## CTHT_0005020 26S proteasome regulatory subunit-like protein in Chaetomium thermophilum [G0RY12]

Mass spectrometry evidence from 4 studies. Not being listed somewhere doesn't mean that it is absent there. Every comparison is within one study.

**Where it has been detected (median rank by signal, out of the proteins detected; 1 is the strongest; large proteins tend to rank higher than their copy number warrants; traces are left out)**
cultured cells | #750 of 5000 (1 study)
mycelium | #740 of 3700 (1 study)

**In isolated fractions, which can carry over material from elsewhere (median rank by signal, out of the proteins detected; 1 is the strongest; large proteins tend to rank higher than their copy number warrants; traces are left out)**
cultured cells, high-molecular-weight SEC fractions | #210 of 3000 (1 study)

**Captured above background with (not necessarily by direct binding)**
SND3-TwinStrep/CCDC47-FLAG pull-down vs wild-type control pull-down, both in the ribosome-pellet fraction — ribosome-pellet fraction of anti-FLAG pull-downs from Chaetomium thermophilum membranes — quantified only in SND3/CCDC47 pellet (n=4)